FIBP (Acidic fibroblast growth factor intracellular-binding protein) in Sus scrofa

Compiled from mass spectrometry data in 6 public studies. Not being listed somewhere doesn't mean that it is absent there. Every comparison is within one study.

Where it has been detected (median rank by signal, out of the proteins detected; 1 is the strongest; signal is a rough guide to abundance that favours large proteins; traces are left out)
anterior pituitary cells [rank 2000 of 6400 (1 study)]
pancreatic ductal organoids [rank 2400 of 8300 (1 study)]
pituitary gland [rank 3100 of 6400 (1 study)]
pancreas [rank 3900 of 6900 (1 study)]
caudate nucleus [rank 3300 of 5100 (1 study)]
lung [rank 3800 of 6100 (1 study)]